**Malate dehydrogenase (I79_007263), Cricetulus griseus**

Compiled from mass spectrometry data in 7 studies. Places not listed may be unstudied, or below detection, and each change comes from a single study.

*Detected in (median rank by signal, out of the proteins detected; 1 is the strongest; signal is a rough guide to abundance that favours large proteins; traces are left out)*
- CHO-K1GS cells [#18 of 4700 (1 study)]
- V79 cells [#39 of 2200 (1 study)]
- CHO cells [#73 of 1100 (1 study)]
- CHO-K1 cells [#150 of 3700 (4 studies, 37 to 350)]

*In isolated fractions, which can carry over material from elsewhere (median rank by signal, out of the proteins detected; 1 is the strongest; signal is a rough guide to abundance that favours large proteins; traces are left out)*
- CHO cells, subcellular fractions pooled [#85 of 4600 (1 study)]

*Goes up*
- concentrated feed (hyperosmolality) vs control medium addition, day 8, in CHO DP-12 cells in fed-batch suspension culture, day 8: 1.9x (n=4)